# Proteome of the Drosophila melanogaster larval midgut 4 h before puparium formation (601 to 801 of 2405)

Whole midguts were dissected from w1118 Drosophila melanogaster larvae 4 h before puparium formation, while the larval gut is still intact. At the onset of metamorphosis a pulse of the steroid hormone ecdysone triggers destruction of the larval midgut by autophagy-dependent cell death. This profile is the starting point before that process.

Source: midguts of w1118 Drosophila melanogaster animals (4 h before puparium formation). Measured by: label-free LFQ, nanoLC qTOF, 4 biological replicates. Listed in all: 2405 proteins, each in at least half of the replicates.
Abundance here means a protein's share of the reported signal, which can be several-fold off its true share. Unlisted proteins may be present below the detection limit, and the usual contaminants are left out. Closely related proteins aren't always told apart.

- 26S proteasome regulatory complex subunit p30 (Rpn12)  0.038%
- 3-hydroxyisobutyryl-CoA hydrolase, mitochondrial (CG5044-RB)  0.038%
- AT08565p (Txl)  0.038%
- Large ribosomal subunit protein uL22 (RpL17)  0.038%
- LD40224p (Grx3)  0.038%
- Inactive selenide, water dikinase-like protein (Sps1)  0.038%
- Protein transport protein Sec61 subunit beta (Sec61beta)  0.038%
- CHOp24, isoform A (CHOp24)  0.038%
- Heavy metal tolerance factor 1 (Hmt-1)  0.038%
- Small ribosomal subunit protein uS14 (RpS29)  0.038%
- Luciferin 4-monooxygenase (Dmel\CG6178)  0.037%
- EG:BACR42I17.2 protein (CG11378-RA)  0.037%
- UNC93-like protein (CG4928)  0.037%
- Putative polypeptide N-acetylgalactosaminyltransferase 9 (Pgant9)  0.037%
- NADH dehydrogenase [ubiquinone] 1 beta subcomplex subunit 9 (ND-B22)  0.037%
- Aldehyde oxidase 3, isoform A (AOX3)  0.037%
- LD30122p (Vap33)  0.037%
- Ubiquitin carboxyl-terminal hydrolase (Usp14)  0.037%
- CG3603, isoform A (CG3603)  0.037%
- Bicoid mRNA stability factor (bsf)  0.037%
- Acetyl-CoA acetyltransferase 1, isoform A (Acat1)  0.037%
- Thioredoxin-dependent peroxide reductase, mitochondrial (Prx3)  0.037%
- GEO12560p1 (BcDNA:RE57454)  0.036%
- Dynamin (shi)  0.036%
- CG3394, isoform A (Fatp3)  0.036%
- LP04613p (Dmel\CG10877)  0.036%
- Adipocyte plasma membrane-associated protein Hemomucin (Hmu)  0.036%
- Uncharacterized protein, isoform A (CG32407)  0.036%
- Acetyl-coenzyme A synthetase (AcCoAS)  0.036%
- Ferritin heavy chain (Fer1HCH)  0.036%
- Jonah 25Bii, isoform A (Jon25Bii)  0.036%
- Myosin V (didum)  0.036%
- Proteasome subunit beta type (Prosbeta4)  0.036%
- Probable NADH dehydrogenase [ubiquinone] iron-sulfur protein 7, mitochondrial (ND-20)  0.035%
- Glutathione peroxidase (PHGPx)  0.035%
- Serine/threonine-protein phosphatase PP2A (mts)  0.035%
- Cytochrome b-c1 complex subunit Rieske, mitochondrial (RFeSP)  0.035%
- Uncharacterized protein, isoform A (BcDNA.GH02384)  0.035%
- 26S proteasome non-ATPase regulatory subunit 4 (Rpn10)  0.035%
- V-type proton ATPase subunit F 1 (Vha14-1)  0.035%
- Glucosidase 2 beta subunit, isoform A (GCS2beta)  0.035%
- Protein seele (sel)  0.035%
- MIP08680p (vib)  0.034%
- Ras-related protein Rab6 (Rab6)  0.034%
- Signal recognition particle subunit SRP68 (Srp68)  0.034%
- Reduction of Rh1, isoform A (roh)  0.034%
- Large ribosomal subunit protein eL38 (RpL38)  0.034%
- Proteasome subunit beta type-1 (Prosbeta6)  0.034%
- CG6852, isoform A (Grx1)  0.034%
- LD24696p (Ar4)  0.034%
- Uridine diphosphate glucose pyrophosphatase NUDT14 (CG31063)  0.034%
- Proteasome subunit alpha type-2 (Prosalpha2)  0.034%
- Purple acid phosphatase (Dmel\CG1637)  0.034%
- NADH dehydrogenase (Ubiquinone) 13 kDa B subunit (ND-13B)  0.033%
- 10 kDa heat shock protein, mitochondrial (Dmel\CG11267)  0.033%
- Lipid droplet-associated hydrolase (sturkopf)  0.033%
- Proteasome subunit beta type (Prosbeta2)  0.033%
- Glycerol-3-phosphate dehydrogenase (Gpo-1)  0.033%
- Cytochrome c oxidase subunit 6B, isoform B (COX6B)  0.033%
- T-complex protein 1 subunit delta (CCT4)  0.033%
- T-complex protein 1 subunit alpha (CCT1)  0.033%
- Signal recognition particle subunit SRP72 (Srp72)  0.033%
- Ras-related protein Rab5 (Rab5)  0.033%
- Large ribosomal subunit protein eL33 (RpL35A)  0.033%, seen in 2 of 4
- Actin-87E (Act87E)  0.033%
- CG1468, partial (ADF66688.1)  0.033%
- LD18215p (CG1371)  0.033%
- Signal recognition particle receptor subunit alpha homolog (SrpRalpha)  0.032%
- S-formylglutathione hydrolase (Dmel\CG4390)  0.032%
- Ubiquitin carboxyl-terminal hydrolase (Uch)  0.032%
- Ankyrin (Ank)  0.032%
- Very long-chain-fatty-acid--CoA ligase bubblegum (bgm)  0.032%
- V-type proton ATPase subunit S1 (VhaAC45)  0.032%
- NADH dehydrogenase [ubiquinone] 1 beta subcomplex subunit 11, mitochondrial (NP15.6)  0.032%
- Eukaryotic translation initiation factor 3 subunit I (eIF3i)  0.032%
- CG8468, isoform A (Dmel\CG8468)  0.032%
- thioredoxin-dependent peroxiredoxin (Prx4)  0.032%
- RE46519p (CG17826)  0.032%
- Acyl-coenzyme A oxidase 1 (Acox1)  0.032%
- CG9673, isoform A (Dmel\CG9673)  0.032%
- Neurochondrin homolog (Neurochondrin)  0.032%
- NADH dehydrogenase (Ubiquinone) 24 kDa subunit, isoform A (ND-24)  0.032%
- carnitine O-palmitoyltransferase (whd)  0.032%
- Actin-related protein 2 (Arp2)  0.032%
- Cytochrome b-c1 complex subunit 7 (UQCR-14)  0.032%, seen in 3 of 4
- Lamin Dm0 (Lam)  0.032%
- ADP-ribosylation factor-like protein 1 (Arl1)  0.032%
- Troponin C-akin-1 protein (Tina-1)  0.031%
- glutamine--fructose-6-phosphate transaminase (isomerizing) (Gfat2)  0.031%
- Serine-arginine protein 55 (B52)  0.031%
- CG9911, isoform A (ERp44)  0.031%
- Inositol-1-monophosphatase (IMP)  0.031%
- Eukaryotic peptide chain release factor subunit 1 (eRF1)  0.031%
- AT24407p (Dmel\CG31974)  0.031%
- La protein homolog (La)  0.031%
- Adenylosuccinate synthetase (Adss)  0.031%
- Succinate-semialdehyde dehydrogenase (Ssadh)  0.031%
- Peritrophin-15a (Peritrophin-15a)  0.031%
- Protein krasavietz (kra)  0.031%
- NHP2-like protein 1 homolog (hoip)  0.03%
- Lethal (2) k09913, isoform D (l(2)k09913)  0.03%
- Phosphoacetylglucosamine mutase (nst)  0.03%
- Transmembrane emp24 domain-containing protein bai (bai)  0.03%
- C-terminal-binding protein (CtBP)  0.03%
- Muscle LIM protein Mlp84B (Mlp84B)  0.029%
- Tyrosine--tRNA ligase (Aats-tyr)  0.029%
- GEO11065p1 (Dmel\CG34301)  0.029%
- Angiotensin-converting enzyme (Ance)  0.029%
- Guanine nucleotide-binding protein subunit beta-1 (Gbeta13F)  0.029%
- Aconitate hydratase (Irp-1A)  0.029%
- Unc-115a, isoform E (Unc-115a)  0.029%
- Endonuclease G inhibitor, isoform A (EndoGI)  0.029%
- Hepatocyte growth factor-regulated tyrosine kinase substrate (Hrs)  0.029%
- GEO09659p1 (Dmel\CG13220)  0.029%
- CG9509, isoform A (CG9509)  0.028%
- FI18122p1 (Snx1)  0.028%
- AT14148p (Sccpdh1)  0.028%
- CG8997 protein (CG8997)  0.028%
- Glycylpeptide N-tetradecanoyltransferase (Nmt)  0.028%
- LD36273p (sni)  0.028%
- LD12946p (MSBP)  0.028%
- CG1910, isoform D (CG1910)  0.028%
- NADH-cytochrome b5 reductase (zetaCOP)  0.028%
- Probable 6-phosphogluconolactonase (Pgls)  0.028%
- LD45181p (anon-WO0140519.208)  0.028%
- Sodium/calcium exchanger Calx (Calx)  0.028%
- Adenosylhomocysteinase-like 1 (AhcyL1)  0.028%
- Aluminum tubes, isoform A (alt)  0.028%
- RE59088p (CT16355)  0.028%
- UMP-CMP kinase (Dak1)  0.028%
- Gk  0.028%
- Larval serum protein 1 beta chain (Lsp1beta)  0.027%
- Small ribosomal subunit protein uS10 (RpS20)  0.027%
- NADH dehydrogenase [ubiquinone] 1 alpha subcomplex subunit 8 (ND-19)  0.027%
- Cytochrome b5-related protein (Cyt-b5-r)  0.027%
- Sorting nexin (Snx6)  0.027%
- CG8498, isoform A (Acbp1)  0.027%
- Glutathione S transferase E6 (GstE6)  0.027%
- Nucleolar protein 56 (Nop56)  0.027%
- Cytokine-like nuclear factor N-PAC (Ndf)  0.027%
- Ubiquitin carboxyl-terminal hydrolase (Uch-L5)  0.027%
- NPC intracellular cholesterol transporter 1 homolog 1b (Npc1b)  0.027%
- Asparaginyl-tRNA synthetase, isoform A (Aats-asn)  0.027%
- Ribose-5-phosphate isomerase, isoform B (Rpi)  0.027%
- E3 SUMO-protein ligase RanBP2 (Nup358)  0.027%
- UDP-glycosyltransferase (Ugt35a)  0.026%
- Eukaryotic translation initiation factor 3 subunit F-1 (eIF3f1)  0.026%
- MIP19773p (CG17636-RA)  0.026%
- Casein kinase II subunit alpha (CkIIalpha)  0.026%
- Rabconnectin-3A (Rbcn-3A)  0.026%
- Oxysterol-binding protein (Osbp)  0.026%
- CG6891, isoform A (Q9VWQ7)  0.026%
- Glutamine synthetase 1, mitochondrial (Gs1)  0.026%
- NADH dehydrogenase [ubiquinone] 1 beta subcomplex subunit 8, mitochondrial (ND-ASHI)  0.026%
- Golgin-245 ortholog (Golgin245)  0.026%
- CG9512, isoform A (Dmel\CG9512)  0.025%
- Phosphoglucomutase 1 (Pgm1)  0.025%
- Thioredoxin-2 (Trx2)  0.025%
- CG8839, isoform A (Dmel\CG8839)  0.025%
- Actin-related protein 2/3 complex subunit 2 (Arpc2)  0.025%
- leucine--tRNA ligase (CG33123-RA)  0.025%
- Eb1, isoform E (Eb1)  0.025%
- Uncharacterized protein, isoform E (BcDNA:AT13707)  0.025%
- 39 kDa FK506-binding nuclear protein (Fkbp39)  0.025%
- Metalloendopeptidase (Dmel\CG15255)  0.025%
- PRL-1 phosphatase (PRL-1)  0.025%
- SH3 domain-binding glutamic acid-rich protein homolog (Sh3beta)  0.025%
- Grasp65 (Grasp65)  0.025%
- Eukaryotic translation initiation factor 3 subunit G-1 (eIF3g1)  0.025%
- Aldose 1-epimerase (BcDNA:GH08902)  0.025%
- Receptor expression-enhancing protein (CG8331)  0.025%
- Glutathione S transferase D10, isoform A (GstD10)  0.025%
- Methionyl-tRNA synthetase (CG15100)  0.025%
- Hsp70/Hsp90 organizing protein homolog (Hop)  0.025%
- Peroxiredoxin-5 (Prx5)  0.025%
- RE47447p (BcDNA:RE47447)  0.025%
- GH01724p (p47)  0.025%
- Acyl-coenzyme A oxidase (Acox57D-d)  0.024%
- Transmembrane emp24 domain-containing protein eca (eca)  0.024%
- LD24679p (Ar5)  0.024%
- Protein SEC13 homolog (Sec13)  0.024%
- CG5168, isoform A (Wdfy2)  0.024%
- Lon protease homolog, mitochondrial (Lon)  0.024%
- H/ACA ribonucleoprotein complex subunit 4 (Nop60B)  0.024%
- Gelsolin (Gel)  0.024%
- Protein ROP (Rop)  0.024%
- CG2862, isoform A (HINT1)  0.024%
- CG6950, isoform A (CG6950-RC)  0.024%
- Probable glutamine--tRNA ligase (GlnRS)  0.024%
- Heterogeneous nuclear ribonucleoprotein 27C (Hrb27C)  0.024%
- Ras-related protein Rab7 (Rab7)  0.024%
- Protein MEMO1 (dMEMO)  0.024%
- Lethal (3) 80Fj, isoform A (l(3)80Fj)  0.024%
- Large ribosomal subunit protein eL32 (RpL32)  0.024%, seen in 2 of 4
- Cysteine--tRNA ligase, cytoplasmic (CysRS)  0.024%
- LD21576p (Nap1)  0.024%
- Chitin-binding type-2 domain-containing protein (CG32302)  0.023%
- Eukaryotic translation initiation factor 2 subunit 2 (eIF2beta)  0.023%
- Mitogen-activated protein kinase p38b (p38b)  0.023%
- Oxysterol-binding protein (Q9W1D9)  0.023%
- Succinate--CoA ligase [ADP/GDP-forming] subunit alpha, mitochondrial (Scsalpha1)  0.023%